# ornithine decarboxylase (ZMO1020) in Zymomonas mobilis

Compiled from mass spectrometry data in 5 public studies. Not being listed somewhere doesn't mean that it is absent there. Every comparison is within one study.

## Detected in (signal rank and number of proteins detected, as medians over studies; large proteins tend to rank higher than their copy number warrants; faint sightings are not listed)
* cultured cells  #980 of 1600 (1 study)

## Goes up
* 50% hydrolysate vs minimal medium, in Zymomonas mobilis ZM4 cultures grown anaerobically: 1.9-fold (n=3)

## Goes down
* oxygen exposure for 15 min vs anaerobic time zero, in Zymomonas mobilis ZM4 cultures in minimal glucose medium: 1.9-fold (n=3)
* oxygen exposure for 30 min vs anaerobic time zero, in Zymomonas mobilis ZM4 cultures in minimal glucose medium: 2.3-fold (n=3)
* oxygen exposure for 60 min vs anaerobic time zero, in Zymomonas mobilis ZM4 cultures in minimal glucose medium: 2.1-fold (n=3)
* oxygen exposure for 120 min vs anaerobic time zero, in Zymomonas mobilis ZM4 cultures in minimal glucose medium: 2.2-fold (n=3)
* cellobiose-adapted growth vs glucose growth, in cell pellets of Zymomonas mobilis ZM4 expressing Caulobacter crescentus glycosyl hydrolase GH3: 1.5-fold (n=3)
* sucrose-adapted growth vs glucose growth, in cell pellets of Zymomonas mobilis ZM4 expressing Caulobacter crescentus glycosyl hydrolase GH3: 2.2-fold (n=3)
* aerobic vs anaerobic growth, rich medium, growth phase, in Zymomonas mobilis ZM4 cells grown in rich medium with glucose: 2.4-fold (n=3)
* ammonium-limited shift to N2 fixation (1 h) vs ammonium-replete control at 1 h, in anaerobic minimal-medium cultures of Zymomonas mobilis ZM4 grown on glucose: 63-fold (n=2)
* ammonium-limited shift to N2 fixation (2 h) vs ammonium-replete control at 2 h, in anaerobic minimal-medium cultures of Zymomonas mobilis ZM4 grown on glucose: 95-fold (n=2)
* 6 h vs first sample during ammonium-limited shift to N2 fixation, in anaerobic minimal-medium cultures of Zymomonas mobilis ZM4 grown on glucose: 2.9-fold (n=3)
* 100% hydrolysate vs minimal medium, in Zymomonas mobilis ZM4 cultures grown anaerobically: 2.1-fold (n=3)
* 0.3 M ethanol vs untreated minimal medium, in Zymomonas mobilis ZM4 cultures grown anaerobically: 1.6-fold (n=3)
* 0.6 M ethanol vs untreated minimal medium, in Zymomonas mobilis ZM4 cultures grown anaerobically: 1.6-fold (n=3)
* 0.1 M isobutanol vs untreated minimal medium, in Zymomonas mobilis ZM4 cultures grown anaerobically: 2.1-fold (n=4)
* 0.15 M isobutanol vs untreated minimal medium, in Zymomonas mobilis ZM4 cultures grown anaerobically: 2.4-fold (n=4)